## Haloferax volcanii 30S ribosomal protein S7 (rps7)

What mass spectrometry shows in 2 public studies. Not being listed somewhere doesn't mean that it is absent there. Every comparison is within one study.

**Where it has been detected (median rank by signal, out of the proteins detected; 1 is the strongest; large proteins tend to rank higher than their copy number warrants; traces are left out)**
• cultured cells — #100 of 2200 (1 study)

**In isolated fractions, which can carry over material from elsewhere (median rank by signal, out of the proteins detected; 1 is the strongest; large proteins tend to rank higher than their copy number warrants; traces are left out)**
• cultured cells, membranes — #50 of 2200 (1 study)
• cultured cells, soluble fraction — #96 of 2200 (1 study)